Gallus gallus INTS3, Integrator complex subunit 3

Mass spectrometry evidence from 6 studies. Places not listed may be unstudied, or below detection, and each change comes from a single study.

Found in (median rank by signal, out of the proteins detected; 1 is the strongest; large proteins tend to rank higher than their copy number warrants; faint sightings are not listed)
* DT40 cells [#1300 of 4100 (1 study)]
* bursa of Fabricius (Gallus gallus with Reticuloendotheliosis virus) [#1700 of 5600 (1 study)]
* chondrogenic micromass culture [#1800 of 5900 (1 study)]
* midbrain [#2700 of 5800 (1 study)]
* brain [#4100 of 6300 (1 study)]

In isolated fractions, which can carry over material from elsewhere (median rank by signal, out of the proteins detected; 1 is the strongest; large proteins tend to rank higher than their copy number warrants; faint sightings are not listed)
* DT40 cells, chromatin [#1000 of 5700 (1 study)]

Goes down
* day 15 vs day 1 of chondrogenic culture, in chondrogenic micromass cultures from chicken embryonic limb bud chondroprogenitor cells: 1.7x (n=3)

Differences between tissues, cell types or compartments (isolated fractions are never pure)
* migrasomes (collagen) vs cell body, in Gallus gallus embryo cells: 1.6x lower (n=3)
* migrasomes (trypsin) vs cell body, in Gallus gallus embryo cells: 1.7x lower (n=2)